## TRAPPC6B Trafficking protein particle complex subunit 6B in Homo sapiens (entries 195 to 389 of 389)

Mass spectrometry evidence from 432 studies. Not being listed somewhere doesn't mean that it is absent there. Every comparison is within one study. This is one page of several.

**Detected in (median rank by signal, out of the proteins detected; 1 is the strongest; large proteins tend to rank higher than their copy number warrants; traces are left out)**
H9 embryonic stem cells — rank 3100 of 4600 (1 study)
VCaP cells — rank 3900 of 7100 (1 study)
cervical squamous cell carcinoma cells — rank 3700 of 6300 (1 study)
A2780 cells — rank 4000 of 7300 (3 studies, 1200 to 4700)
NIH:OVCAR-3 cells — rank 3300 of 4900 (1 study)
HEK293T cells — rank 4000 of 7300 (16 studies, middle half 3100 to 4600)
KM12C cells — rank 3900 of 6800 (1 study)
NCI-H1568 cells — rank 4000 of 7200 (1 study)
Huh7 cells — rank 4200 of 8200 (5 studies, 3400 to 6000)
Ramos cells — rank 3900 of 6700 (2 studies, 3600 to 4100)
iPSC-derived cortical neurons — rank 3200 of 4600 (1 study)
BT-549 cells — rank 3300 of 4800 (1 study)
dermal fibroblasts — rank 3600 of 5800 (4 studies, 2700 to 3800)
HT-1080 cells — rank 4300 of 8200 (3 studies, 3000 to 5200)
hTERT RPE-1 cells — rank 4200 of 7800 (2 studies, 3800 to 4600)
induced pluripotent stem cells — rank 4200 of 7800 (8 studies, middle half 4100 to 4300)
HFFF-TERT fibroblasts (Homo sapiens with Vaccinia virus) — rank 4000 of 6900 (2 studies, 3000 to 5000)
MCF10A cells — rank 4100 of 7300 (4 studies, 2500 to 4800)
HCT116 cells — rank 4200 of 7600 (8 studies, middle half 3800 to 4600)
peripheral blood leukemia cells — rank 3600 of 5800 (1 study)
cultured breast cell line — rank 4000 of 6900 (1 study)
retinal pigment epithelium — rank 4000 of 7100 (1 study)
Calu-3 cells (Homo sapiens with Severe acute respiratory syndrome coronavirus 2) — rank 4100 of 7400 (3 studies, 3600 to 4700)
Mast97 cells — rank 4500 of 8700 (1 study)
K562 cells — rank 4000 of 7000 (7 studies, 2900 to 5700)
KM12 cells — rank 3900 of 6700 (1 study)
head and neck squamous cell carcinoma tumor — rank 4600 of 9200 (1 study)
HPAC cells — rank 3800 of 6100 (1 study)
Caco-2 cells — rank 4100 of 7100 (2 studies, 4000 to 4200)
HFFF2 cells (Homo sapiens with Human betaherpesvirus 5) — rank 4000 of 6800 (1 study)
T-REx-293 cells — rank 4600 of 8900 (1 study)
colon — rank 3700 of 5800 (2 studies, 3200 to 4200)
Ewing sarcoma cells — rank 4200 of 7300 (1 study)
placenta barrier model — rank 4100 of 7000 (1 study)
prostate cancer cells — rank 4800 of 9600 (1 study)
HFFF-TERT fibroblasts — rank 4100 of 6900 (2 studies, 3000 to 5200)
blood outgrowth endothelial cells — rank 4500 of 8300 (1 study)
RC-K8 cells — rank 4300 of 7800 (1 study)
MAST109 cells — rank 4600 of 8700 (1 study)
interventricular septum — rank 3600 of 5400 (1 study)
pluripotent stem cells — rank 3700 of 5600 (1 study)
IGROV1 cells — rank 3500 of 5200 (1 study)
A673 cells — rank 3900 of 6300 (1 study)
breast tumor — rank 4000 of 6700 (1 study)
SK-MEL-2 cells — rank 4000 of 6600 (1 study)
enteroids — rank 3900 of 6300 (1 study)
DU145 cells — rank 3800 of 6000 (1 study)
KCNR cells — rank 4600 of 8700 (1 study)
liver endothelial cells — rank 4600 of 8400 (1 study)
pericytes — rank 4000 of 6500 (1 study)
endothelial colony forming cells — rank 4600 of 8300 (1 study)
BLM cells — rank 4400 of 7700 (1 study)
ovarian tumor — rank 4300 of 7300 (3 studies, 4300 to 5800)
THP-1 macrophages (Homo sapiens with Vaccinia virus) — rank 4300 of 7200 (1 study)
skin — rank 3600 of 5200 (1 study)
Flp-In 293 cells — rank 4400 of 7700 (1 study)
HFFF2 cells — rank 4100 of 6700 (1 study)
SH-SY5Y cells — rank 4700 of 8600 (8 studies, middle half 4400 to 5100)
pericytes (Homo sapiens with Human immunodeficiency virus 1 with Severe acute respiratory syndrome coronavirus 2) — rank 4100 of 6500 (1 study)
HFFF-TERT fibroblasts (Homo sapiens with human cytomegalovirus) — rank 4300 of 7300 (1 study)
dermal microvascular endothelial cells — rank 4100 of 6500 (1 study)
HEK293 Flp-In cells — rank 4600 of 8400 (1 study)
HEK293 cells — rank 4400 of 7500 (16 studies, middle half 3900 to 4600)
H441 cells — rank 4500 of 7700 (2 studies, 4000 to 4900)
JHOC-5 cells — rank 4200 of 6900 (2 studies, 3400 to 5000)
cancer cell lines — rank 4300 of 7300 (1 study)
cardiac endothelial cells — rank 4700 of 8400 (1 study)
iPSC-derived myoblasts — rank 3900 of 5700 (1 study)
liver — rank 4000 of 6100 (5 studies, 3500 to 4600)
SK-MEL-147 cells — rank 4600 of 8000 (1 study)
cardiac organoids — rank 4200 of 6600 (1 study)
prefrontal cortex — rank 4700 of 8500 (1 study)
jejunal mucosa — rank 4100 of 6400 (1 study)
SET-2 cells — rank 4000 of 5900 (1 study)
WM239A cells — rank 4400 of 7200 (1 study)
Calu-3 cells — rank 4500 of 7400 (2 studies, 4300 to 4600)
COR-L24 cells — rank 4800 of 8500 (1 study)
colon goblet cells — rank 4300 of 6800 (1 study)
Huh7 cells (Homo sapiens with SARS coronavirus) — rank 4200 of 6500 (1 study)
midbrain organoids — rank 4100 of 6300 (1 study)
AsPC-1 cells — rank 4300 of 6700 (1 study)
SW620 cells — rank 4500 of 7300 (2 studies, 3600 to 5400)
HAP1 cells — rank 4500 of 7400 (6 studies, 3100 to 5400)
LPS141 cells — rank 4300 of 6600 (1 study)
SW1990 cells — rank 4400 of 7000 (1 study)
aortic endothelial cells — rank 4900 of 8600 (1 study)
NCI-H1975 cells — rank 4700 of 7900 (1 study)
BE(2)-C cells — rank 4600 of 7400 (1 study)
induced hepatocytes — rank 4100 of 5900 (1 study)
DLD-1 cells — rank 5100 of 9300 (2 studies, 5000 to 5300)
TT cells — rank 4800 of 8100 (1 study)
A549 cells — rank 4800 of 8000 (7 studies, 4000 to 5700)
LM2 cells — rank 4600 of 7400 (1 study)
HUVEC — rank 4700 of 7500 (4 studies, 3100 to 5000)
U2OS cells — rank 4400 of 6700 (3 studies, 3300 to 6500)
A549 cells (Homo sapiens with Influenza A virus) — rank 5000 of 8600 (1 study)
HT-29 cells — rank 5300 of 9400 (2 studies, 4400 to 6200)
BJ-5ta cells — rank 4400 of 6400 (1 study)
NALM-6 cells — rank 4900 of 8100 (1 study)
HFFF-TERT fibroblasts (Homo sapiens with Human betaherpesvirus 5) — rank 4600 of 7000 (2 studies, 4000 to 5100)
colorectal tumor — rank 5500 of 10000 (1 study)
kidney endothelial cells — rank 5000 of 8500 (1 study)
lentoid bodies — rank 5100 of 8700 (1 study)
lung endothelial cells — rank 5100 of 8500 (1 study)
MDA-MB-468 cells — rank 4500 of 6700 (3 studies, 2800 to 5300)
proximal tubular epithelial cells — rank 4400 of 6400 (1 study)
OECM-1 cells — rank 4500 of 6700 (1 study)
cultured cancer cells — rank 5100 of 8300 (1 study)
pericytes (Homo sapiens with Severe acute respiratory syndrome coronavirus 2) — rank 4500 of 6500 (1 study)
GSC456 glioblastoma stem cells — rank 4700 of 7000 (1 study)
brain endothelial cells — rank 5200 of 8500 (1 study)
cholangiocytes — rank 4900 of 7500 (1 study)
MM.1S cells — rank 4700 of 7000 (3 studies, 4600 to 4900)
transplanted colon organoids — rank 4700 of 6700 (1 study)
colon organoids — rank 4900 of 7500 (1 study)
iPSC-derived astrocytes (Homo sapiens with JC polyomavirus) — rank 5000 of 7600 (1 study)
A-498 cells — rank 4900 of 7400 (1 study)
liver metastasis — rank 4800 of 7000 (1 study)
Huh7 cells (Homo sapiens with MERS coronavirus) — rank 4800 of 6900 (1 study)
RKO cells — rank 4900 of 7300 (1 study)
PANC-1 cells — rank 5200 of 7800 (3 studies, 4100 to 5200)
iPSC-derived neural cells — rank 5300 of 8300 (1 study)
gastric cancer cell lines — rank 5100 of 7500 (1 study)
SU.86.86 cells — rank 5300 of 7900 (1 study)
MD55A3 cells — rank 5200 of 7700 (1 study)
SEM cells — rank 5400 of 8100 (1 study)
HaCaT cells — rank 5700 of 9000 (2 studies, 5500 to 5800)
A431 cells — rank 5500 of 7900 (1 study)
MEL202 R625G-DEG cells — rank 5500 of 7900 (1 study)
Flp-In T-REx 293 cells — rank 5700 of 8300 (1 study)
D283 Med cells — rank 6100 of 9600 (1 study)

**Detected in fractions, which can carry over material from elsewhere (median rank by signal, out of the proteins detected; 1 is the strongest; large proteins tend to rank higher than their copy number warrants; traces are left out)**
retina, RIPA buffer extract — rank 1200 of 4600 (1 study)

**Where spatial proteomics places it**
cytosol (UniProt gives Golgi and endoplasmic reticulum) — NCI-H2009 cells, NCI-H727 cells, SGBS adipocytes, SGBS preadipocytes
cytosol, including cytoskeleton (UniProt gives Golgi and endoplasmic reticulum) — HCC827 cells, NCI-H322 cells, U251 cells

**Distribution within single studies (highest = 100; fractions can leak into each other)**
TALL-104 cells 100, NALM-16 cells 63, COG-LL-355h cells 57, CCRF-HSB-2 cells 53, down to RCH-ACV cells 34
RPE1 cells 100, HEK293T cells 76, U2OS cells 46, HCT116 cells 44
HepG2 cells 100, PLC/PRF/5 cells 63, HuH-1 cells 56, SNU-182 cells 53, down to HLE cells 20
NCI-H2030 cells 100, BLM cells 93, SK-MEL-2 cells 87, NCI-H1975 cells 81, down to K562 cells 29
HepG2 cells 100, PLC/PRF/5 cells 63, HuH-1 cells 57, SNU-182 cells 53, down to HLE cells 20
fractions of neural stem cells: cytosol 100, whole 72, nucleus 30

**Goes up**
day 70 vs day 0 of differentiation [human cerebral organoids derived from stem cells]: 1.3× (n=4)
cortical organoids (IDMA medium) vs undifferentiated iPSCs [10-week cortical organoids differentiated from human induced pluripotent stem cells vs human induced pluripotent stem cells (UCLiOO017-A-1 line)]: 2.5× (n=3)
rosiglitazone vs solvent control [adipocytes differentiated in culture from stromal vascular fraction cells of human subcutaneous adipose tissue]: 1.7× (n=7)
14 days on 3D PDMS scaffolds vs day 0 [CD34-positive hematopoietic stem cells from mobilized peripheral blood of healthy donors, expanded in vitro]: 1.7× (n=4)
simvastatin (25 µM, 48 h) vs vehicle control [human HepG2 cells]: quantified only in simvastatin (n=3, technical repeats)
Ngn2-induced neurons (18 days) vs hiPSCs [human hiPSC-derived Ngn2-induced neurons vs human hiPSCs]: 2.6× (n=2)
day 6 vs day 0 of neuronal differentiation [H9 human embryonic stem cells differentiating into induced neurons by NGN2 induction]: 1.3× (n=2)
day 8 vs day 0 of neuronal differentiation [H9 human embryonic stem cells differentiating into induced neurons by NGN2 induction]: 1.6× (n=2)
day 10 vs day 0 of neuronal differentiation [H9 human embryonic stem cells differentiating into induced neurons by NGN2 induction]: 1.6× (n=2)
day 12 vs day 0 of neuronal differentiation [H9 human embryonic stem cells differentiating into induced neurons by NGN2 induction]: 1.8× (n=2)
9 days of differentiation vs undifferentiated iPSCs [human iPSC-derived NGN2-induced glial-free excitatory neurons (igNeurons) differentiated from iPSCs]: 4× (n=3)
day 40 neurons vs undifferentiated iPSCs [human iPSC-derived NGN2-induced glial-free excitatory neurons (igNeurons) differentiated from iPSCs]: 4.1× (n=3)
day 7 of neuronal induction vs undifferentiated iPSCs [human iPSC-derived cells carrying doxycycline-inducible NGN2, cultured feeder-free]: 2.6× (n=3)
day 14 of neuronal induction vs undifferentiated iPSCs [human iPSC-derived cells carrying doxycycline-inducible NGN2, cultured feeder-free]: 2.3× (n=3)
day 3 of neuronal differentiation vs undifferentiated iPSCs [human KOLF2.1J iPSCs differentiated into neurons in culture]: 2.1× (n=5)
day 7 of neuronal differentiation vs undifferentiated iPSCs [human KOLF2.1J iPSCs differentiated into neurons in culture]: 2.7× (n=5)
day 10 of neuronal differentiation vs undifferentiated iPSCs [human KOLF2.1J iPSCs differentiated into neurons in culture]: 4.1× (n=5)
day 14 of neuronal differentiation vs undifferentiated iPSCs [human KOLF2.1J iPSCs differentiated into neurons in culture]: 3.9× (n=5); this study has 2 more such comparisons
PMA vs untreated, in SNORD127-inactivated cells [human K562 cells with SNORD127 gene inactivated]: 2.3× (n=3)
day 15 of differentiation vs day 0, wild type [human LUHMES cells differentiated towards neurons in culture]: 2.3× (n=3)
TGF-β1 (10 days) vs untreated [human MCF10A cells]: 1.4× (n=2)
long-term estrogen-deprived (LTED) vs parental, both serum-starved and unstimulated [human MCF7 breast cancer cells]: 1.8× (n=3)
long-term estrogen-deprived (LTED) cells in their own estrogen-free medium vs parental cells in normal medium [human MCF7 breast cancer cells]: 2.1× (n=3)
long-term estrogen deprivation vs parental regular medium [human MCF7 breast cancer cells]: 2.1× (n=3)
palbociclib (7 days) vs DMSO, in serum-containing medium [human MDA-MB-231 breast cancer cells]: 1.4× (n=2)
palbociclib (7 days) vs DMSO, serum-free medium for the last 24 h [human MDA-MB-231 breast cancer cells]: 1.3× (n=3)
formalin-fixed paraffin-embedded vs fresh frozen preservation [WHO grade I meningioma tumour tissue from patients]: 1.6× (n=8)
5 uM brequinar (7 days) vs DMSO [human PaTu-8902 pancreatic cancer cells]: 1.4× (n=3)
retinoic acid then retinoic acid plus TPA in 10% FBS for 6 days vs undifferentiated [human SH-SY5Y neuroblastoma cells]: 2.2× (n=3)
periprosthetic joint infection vs non-infectious arthroplasty failure [sonicate fluid from arthroplasty components removed at revision surgery from people]: 2× (n=24)
PMA-differentiated M0 macrophages vs undifferentiated THP-1 monocytes [PMA-differentiated human THP-1 macrophages vs human THP-1 cells]: 1.6× (n=3)
2% DMSO vs N2B27 medium without DMSO [human naive pluripotent stem cells differentiated in 2D culture toward trophectoderm]: 1.5×

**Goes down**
EBV infection (2 days) vs uninfected [primary B cells isolated from human peripheral blood and cultured]: 1.3× (n=3)
EBV infection (4 days) vs uninfected [primary B cells isolated from human peripheral blood and cultured]: 1.6× (n=3)
EBV infection (7 days) vs uninfected [primary B cells isolated from human peripheral blood and cultured]: 1.5× (n=3)
day 1 vs day 0 of doxycycline-induced NGN3 differentiation [human NGN3-inducible iPSC-derived neurons (NGN3m line) differentiated in culture]: 1.5× (n=3)
day 17 of differentiation vs day 0 iPSCs [human Ff-I01 iPSCs differentiated into hepatocyte-like cells in 2D culture]: 1.9× (n=2)
day 21 of differentiation vs day 0 iPSCs [human Ff-I01 iPSCs differentiated into hepatocyte-like cells in 2D culture]: 1.6× (n=3)
co-culture with neural progenitor cells vs spheroids alone [human MCF-7 breast cancer cells FACS-sorted from 3D spheroids]: 1.8× (n=4)
VZV infection (30 h) vs uninfected [human SK-N-BE2 neuroblastoma cells]: 1.6× (n=4)
MZ1-resistant vs parental [human SUM159 breast cancer cells]: 2.1× (n=4)
temozolomide for 6 days vs untreated [human U251 glioblastoma cells under continuous temozolomide treatment]: 1.9× (n=5)
reconditioning with whole blood vs decellularized [tissue-engineered human veins]: 1.4× (n=15)
TA shRNA knockdown vs no knockdown, both with doxycycline for 9 days [human WaGa Merkel cell carcinoma cells]: 1.5× (n=3)

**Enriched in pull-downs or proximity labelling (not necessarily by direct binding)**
anti-PP1 pull-down vs control IgG, mock-infected, 4 h [co-immunoprecipitates from human foreskin fibroblasts (HFF)]: quantified only in PP1 mock 4 h (n=3)
anti-PP1 pull-down vs control IgG, mock-infected, 96 h [co-immunoprecipitates from human foreskin fibroblasts (HFF)]: quantified only in PP1 mock 96 h (n=3)

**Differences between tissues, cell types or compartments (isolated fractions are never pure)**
density fraction 4 (endo-lysosomal-enriched EVs) vs fraction 1 (plasma membrane-enriched EVs) [extracellular vesicles isolated by density gradient from postmortem brain tissue of individuals with Alzheimer's disease]: 1.9× lower (n=8)
nucleus vs cytosol, resting cells [Homo sapiens CD4+ T cells]: 5.1× lower (n=3)
membrane/organelle fraction vs cytosol, resting cells [Homo sapiens CD4+ T cells]: 2.5× lower (n=3)
HepG2 cells vs PH5CH hepatocytes [Homo sapiens]: 2.9× higher (n=3)
HLE cells vs PH5CH hepatocytes [Homo sapiens]: 1.7× lower (n=3)
HUVECs vs iPSCs [Homo sapiens]: 2× higher (n=3)
nucleus vs cytosol [human neural stem cells]: 3.1× lower (n=4)
hSYN1::dTomato+ neurons vs SOX2::EGFP+ progenitors at day 40 [Homo sapiens]: 1.8× higher (n=3)
hSYN1::dTomato+ neurons vs SOX2::EGFP+ progenitors at day 60 [Homo sapiens]: 1.4× higher (n=3)